Title: BT_0372 – Aldose 1-epimerase, Bacteroides thetaiotaomicron

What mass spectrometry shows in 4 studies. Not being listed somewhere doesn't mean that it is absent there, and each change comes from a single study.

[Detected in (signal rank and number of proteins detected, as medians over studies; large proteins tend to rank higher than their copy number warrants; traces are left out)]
  cultured cells (Bacteroides thetaiotaomicron with Agathobacter rectalis) [#300 of 2000 (1 study)]
  cultured cells [#390 of 1900 (4 studies, 190 to 480)]

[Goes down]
  whole cells of Bacteroides thetaiotaomicron VPI-5482; BT1221 (G6PDH) deletion vs wild type: 1.7x (n=6)